Title: pgl (6-phosphogluconolactonase), Bacillus subtilis

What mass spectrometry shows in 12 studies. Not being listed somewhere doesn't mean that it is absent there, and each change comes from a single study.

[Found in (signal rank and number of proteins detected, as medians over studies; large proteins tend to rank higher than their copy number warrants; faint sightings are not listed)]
* spores and germinating cells	#160 of 1500 (1 study)
* pellicle biofilm	#220 of 2500 (1 study)
* cultured cells	#270 of 1700 (7 studies, 160 to 400)
* spores	#300 of 1300 (1 study)

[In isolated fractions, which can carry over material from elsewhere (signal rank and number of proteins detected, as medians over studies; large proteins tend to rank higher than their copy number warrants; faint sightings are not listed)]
* cultured cells, cytosol	#160 of 930 (2 studies, 150 to 170)

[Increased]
* 3% ethanol (60 min) vs untreated, in Bacillus subtilis PY79 wild-type cells: 4.9x (n=3)
* 3% ethanol (60 min) vs untreated, in stressosome deletion strain, in Bacillus subtilis PY79 cells with clean deletion of rsbRA-rsbS and all other stressosome components: 4.2x (n=3)
* 3% ethanol (60 min) vs untreated, in rsbRA/rsbS stop-codon strain, in Bacillus subtilis PY79 cells with stop codons in rsbRA and rsbS and deletion of other stressosome components: 4.5x (n=3)
* 60 min at 54 °C vs before heat shock, wild type, in Bacillus subtilis cultures grown in LB medium at 37 °C: 2x (n=3)
* 30 min at 54 °C vs before heat shock, ymcA deletion, in Bacillus subtilis cultures grown in LB medium at 37 °C: 2.8x (n=3)
* 60 min at 54 °C vs before heat shock, ymcA deletion, in Bacillus subtilis cultures grown in LB medium at 37 °C: 2.7x (n=3)
* transition phase vs late exponential phase, wild type, in Bacillus subtilis 168 cells grown in LB: 1.7x (n=4)
* transition phase vs late exponential phase, ymcA deletion, in Bacillus subtilis 168 cells grown in LB: 2x (n=4)
* transition phase vs late exponential phase, (p)ppGpp0 mutant, in Bacillus subtilis 168 cells grown in LB: 2.1x (n=4)